**dl – Embryonic polarity protein dorsal in Drosophila melanogaster**

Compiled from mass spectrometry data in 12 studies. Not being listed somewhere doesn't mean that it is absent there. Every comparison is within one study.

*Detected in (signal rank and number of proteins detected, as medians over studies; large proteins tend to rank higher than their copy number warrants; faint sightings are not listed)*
female reproductive tract — #590 of 1700 (1 study)
preblastoderm embryo extract — #1300 of 2500 (1 study)
prepupa — #2200 of 6900 (1 study)
head — #1900 of 5300 (3 studies, 690 to 2900)
flight muscle — #1300 of 2200 (1 study)
whole body — #2100 of 4900 (2 studies, 1800 to 2300)
larva — #2600 of 5100 (2 studies, 1800 to 3300)
S2R+ cells — #2900 of 4200 (1 study)

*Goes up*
indirect flight muscles of adult Drosophila melanogaster; salm knockdown vs wild type: 6.5x (n=2)
whole third instar Drosophila melanogaster larvae; POLγ exonuclease-deficient mtDNA mutator vs tamas wild-type control: 1.5x (n=4)

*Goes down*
Drosophila S2R+ cells; Fl(2)d knockdown vs lacZ control knockdown: 1.5x (n=4)

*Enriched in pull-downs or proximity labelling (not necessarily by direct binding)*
immunoprecipitates from synaptosome preparations of adult Drosophila melanogaster heads; anti-BRP immunoprecipitation vs IgG control: 12x (n=4)

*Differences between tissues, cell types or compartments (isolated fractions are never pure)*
Drosophila melanogaster; jump muscle vs flight muscle: 2.8x higher (n=2)